## Pseudomonas aeruginosa Uncharacterized protein (PA3670)

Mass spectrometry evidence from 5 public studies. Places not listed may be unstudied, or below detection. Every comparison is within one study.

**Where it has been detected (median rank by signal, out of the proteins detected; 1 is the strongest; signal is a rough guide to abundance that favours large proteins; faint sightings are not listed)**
* cultured cells  #2100 of 3800 (4 studies, 390 to 2400)
* cultured cells (Pseudomonas aeruginosa with Pseudomonas phage WCHPA-P1)  #2400 of 3400 (1 study)

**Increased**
* carbenicillin (4 h) vs untreated 4 h control — Pseudomonas aeruginosa clinical isolate LESB58 grown in cation-adjusted Mueller-Hinton broth — 1.8-fold (n=4)